Title: Sus scrofa SEC14L2 (SEC14 like lipid binding 2)

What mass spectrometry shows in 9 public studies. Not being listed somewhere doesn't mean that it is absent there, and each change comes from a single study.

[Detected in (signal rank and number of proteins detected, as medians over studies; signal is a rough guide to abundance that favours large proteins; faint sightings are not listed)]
* liver | no. 320 of 3700 (2 studies, 220 to 430)
* lung | no. 380 of 4600 (1 study)
* cerebral cortex | no. 1300 of 4600 (1 study)
* caudate nucleus | no. 1600 of 5100 (1 study)
* lung | no. 2900 of 6100 (1 study)
* pituitary gland | no. 3500 of 6400 (1 study)

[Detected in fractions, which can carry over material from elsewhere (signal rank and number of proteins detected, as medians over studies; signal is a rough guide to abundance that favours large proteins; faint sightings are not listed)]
* liver, cytosol | no. 160 of 1300 (1 study)
* liver, microsomes | no. 220 of 1800 (1 study)
* liver, microsomes | no. 330 of 1600 (1 study)
* seminal plasma, extracellular vesicles | no. 490 of 1800 (1 study)